**Sus scrofa SLC25A12, Solute carrier family 25 member 12**

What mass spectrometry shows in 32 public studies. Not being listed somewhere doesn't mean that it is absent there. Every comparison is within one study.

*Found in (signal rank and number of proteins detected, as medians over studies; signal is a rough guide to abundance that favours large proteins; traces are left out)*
heart; no. 72 of 1400 (1 study)
left atrium; no. 160 of 5200 (1 study)
caudate nucleus; no. 190 of 5100 (1 study)
right atrium; no. 200 of 5200 (1 study)
right ventricle; no. 200 of 5000 (1 study)
cerebral cortex; no. 210 of 4600 (1 study)
heart; no. 180 of 2400 (1 study)
left ventricle; no. 270 of 5000 (1 study)
heart left ventricle; no. 200 of 2400 (2 studies, 180 to 220)
vocal fold; no. 170 of 1600 (1 study)
longissimus dorsi muscle; no. 390 of 5100 (1 study)
pituitary gland; no. 580 of 6400 (1 study)
skeletal muscle; no. 310 of 1900 (2 studies, 210 to 420)
anterior pituitary cells; no. 590 of 6400 (1 study)
pancreatic ductal organoids; no. 830 of 8300 (1 study)
sperm; no. 470 of 1500 (2 studies, 140 to 800)
bladder urothelium; no. 280 of 490 (1 study)
proximal colon; no. 830 of 3500 (1 study)
sperm; no. 590 of 1700 (1 study)
skeletal muscle; no. 440 of 780 (1 study)
IPEC-J2 cells (Sus scrofa with Salmonella enterica); no. 730 of 2100 (1 study)
kidney; no. 940 of 3300 (1 study)
IPEC-J2 cells; no. 750 of 2000 (1 study)
cecum; no. 1000 of 3500 (1 study)
granulosa cells; no. 1100 of 3700 (2 studies, 830 to 1400)
distal colon; no. 1200 of 3200 (1 study)
lung; no. 1600 of 6100 (1 study)
fermented sausage (Sus scrofa with Lactococcus lactis); no. 960 of 1900 (1 study)
stomach fundus; no. 1100 of 2400 (1 study)
artery; no. 1000 of 2100 (1 study)
pancreas; no. 2000 of 6500 (2 studies, 1700 to 2300)
stomach pylorus; no. 1400 of 3000 (1 study)
peripheral blood mononuclear cells; no. 1400 of 2800 (1 study)
lung; no. 1900 of 4600 (1 study)
jejunum; no. 1600 of 3500 (1 study)
lung upper lobe; no. 1500 of 2900 (1 study)
lung lower lobe; no. 1700 of 3200 (1 study)
duodenum; no. 2000 of 3500 (1 study)
endometrium; no. 2600 of 5100 (1 study)
liver; no. 3500 of 5600 (1 study)

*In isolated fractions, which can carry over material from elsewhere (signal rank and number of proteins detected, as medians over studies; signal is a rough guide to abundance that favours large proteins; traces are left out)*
artery, decellularized extracellular matrix; no. 690 of 2400 (1 study)